# Oryza sativa NADH-ubiquinone oxidoreductase chain 5 (nad5)

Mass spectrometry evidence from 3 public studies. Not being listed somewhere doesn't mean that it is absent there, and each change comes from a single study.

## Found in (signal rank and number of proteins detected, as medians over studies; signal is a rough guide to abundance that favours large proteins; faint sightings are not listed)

- cultured cells [no. 1000 of 1900 (1 study)]
- seed [no. 2300 of 6000 (1 study)]
- leaf [no. 5100 of 9100 (2 studies, 3100 to 7000)]